== Mus musculus Cd200r3 (Cell surface glycoprotein CD200 receptor 3) ==

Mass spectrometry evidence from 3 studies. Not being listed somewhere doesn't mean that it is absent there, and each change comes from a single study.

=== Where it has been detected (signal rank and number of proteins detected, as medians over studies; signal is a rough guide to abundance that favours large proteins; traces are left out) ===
• mast cells — rank 860 of 6600 (1 study)
• blood basophils — rank 1300 of 3700 (1 study)
• peritoneal mast cells — rank 1800 of 4700 (1 study)

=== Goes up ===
• cultured primary mouse mast cells; IgE, IL-4 and IL-33 vs untreated: 1.8× (n=4)

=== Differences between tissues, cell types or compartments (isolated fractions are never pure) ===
• Mus musculus; sorted mast cells vs total peritoneal exudate cells: 11× higher (n=6)